## PF3D7_1440500 – Allantoicase, putative in Plasmodium falciparum [Q8IL65]

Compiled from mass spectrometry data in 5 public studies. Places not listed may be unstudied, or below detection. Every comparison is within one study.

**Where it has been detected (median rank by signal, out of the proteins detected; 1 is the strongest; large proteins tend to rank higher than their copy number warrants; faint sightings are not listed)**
gametocytes | #400 of 4300 (1 study)
stage V gametocytes | #750 of 2300 (1 study)
cultured cells | #1400 of 3800 (2 studies, 1100 to 1600)
asexual blood stage (Plasmodium falciparum with Homo sapiens) | #3600 of 5900 (1 study)

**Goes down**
GD1 knockout vs wild type, day 5, in Plasmodium falciparum gametocytes in cultured human red blood cells: 1.6-fold (n=5)

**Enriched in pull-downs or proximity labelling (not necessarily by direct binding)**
rapalog-induced miniTurbo recruitment to PfVAP vs no rapalog, in streptavidin pull-downs from Plasmodium falciparum 3D7 blood-stage parasites expressing 2xFKBP-PfVAP and FRB-miniTurbo: 3.9-fold (n=3)